== Gallus gallus LOC107049075, J domain-containing protein ==

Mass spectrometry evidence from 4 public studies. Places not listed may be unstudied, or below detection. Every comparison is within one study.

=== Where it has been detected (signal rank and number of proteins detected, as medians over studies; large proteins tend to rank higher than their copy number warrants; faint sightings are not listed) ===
* chondrogenic micromass culture | rank 710 of 5900 (1 study)
* bursa of Fabricius (Gallus gallus with Reticuloendotheliosis virus) | rank 800 of 5600 (1 study)
* midbrain | rank 900 of 5800 (1 study)

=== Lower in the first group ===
* chondrogenic micromass cultures from chicken embryonic limb bud chondroprogenitor cells | day 6 vs day 1 of chondrogenic culture | 1.9x (n=3)

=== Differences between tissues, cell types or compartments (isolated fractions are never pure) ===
* Gallus gallus embryo cells | migrasomes (collagen) vs cell body | 1.9x lower (n=3)
* Gallus gallus embryo cells | migrasomes (trypsin) vs cell body | 2.2x lower (n=2)